== relch – RAB11-binding protein RELCH homolog, Danio rerio ==

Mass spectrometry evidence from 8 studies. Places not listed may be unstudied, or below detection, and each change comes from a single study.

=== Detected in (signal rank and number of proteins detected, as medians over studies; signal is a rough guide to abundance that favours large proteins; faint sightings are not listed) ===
  retina | rank 300 of 1300 (1 study)
  brain | rank 480 of 800 (1 study)
  larval trunk | rank 1900 of 5700 (1 study)
  sperm | rank 2700 of 4700 (1 study)
  larva | rank 3900 of 6000 (1 study)
  embryo | rank 3900 of 5700 (2 studies, 2500 to 5300)
  PAC2 cells | rank 4100 of 6400 (1 study)

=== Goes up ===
  day 28 (late stationary phase) vs day 4 (early exponential phase), in zebrafish PAC2 embryonic cell line cultured cells: 1.6-fold (n=3)